GLO5 Glycolate oxidase 5 in Oryza sativa

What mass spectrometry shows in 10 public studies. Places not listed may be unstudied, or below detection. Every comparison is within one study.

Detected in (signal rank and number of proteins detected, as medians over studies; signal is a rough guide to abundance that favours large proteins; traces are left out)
* leaf  #70 of 2900 (7 studies, 24 to 260)
* seedling  #86 of 4200 (1 study)
* leaf (Oryza sativa with Schizotetranychus oryzae)  #140 of 510 (1 study)
* leaf (Oryza sativa with Magnaporthe oryzae)  #450 of 2300 (1 study)
* seed  #830 of 6000 (1 study)
* shoot  #900 of 4300 (1 study)
* shoot (Oryza sativa with Rhizoctonia solani)  #940 of 4300 (1 study)

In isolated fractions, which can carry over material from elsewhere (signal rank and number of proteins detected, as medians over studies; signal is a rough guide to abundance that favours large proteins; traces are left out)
* chloroplasts, membranes  #74 of 440 (1 study)
* shoot, extracellular vesicles  #1100 of 3900 (1 study)

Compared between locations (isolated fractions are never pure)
* seed vs leaf [Oryza sativa]: 2.6x lower (n=3)